## LPS priming versus no treatment in wild-type mouse bone marrow-derived macrophages: glycolytic intermediates

Wild-type mouse bone marrow-derived macrophages were primed with 300 ng/ml LPS or left untreated, and their sugar phosphates and glycolytic intermediates were measured by targeted LC-MS/MS. LPS priming, through TLR4 signalling, induces inflammasome components and pro-IL-1β, and it reprograms macrophage metabolism.

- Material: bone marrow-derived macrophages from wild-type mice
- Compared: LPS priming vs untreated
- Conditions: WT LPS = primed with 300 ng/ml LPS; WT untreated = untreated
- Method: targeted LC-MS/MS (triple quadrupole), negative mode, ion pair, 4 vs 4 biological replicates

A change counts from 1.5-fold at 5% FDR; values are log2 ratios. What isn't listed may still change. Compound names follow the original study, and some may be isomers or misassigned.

Of 7 compounds compared, 1 was higher and none lower in “WT LPS” than in “WT untreated”.

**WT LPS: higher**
compound,log2 fold change,consistent replicates
Glycerol 3-phosphate,+1.6,4/4

Glycerol 3-phosphate, which links glycolysis to lipid synthesis and to the mitochondrial glycerol phosphate shuttle, is the intermediate that rises with LPS priming in this comparison.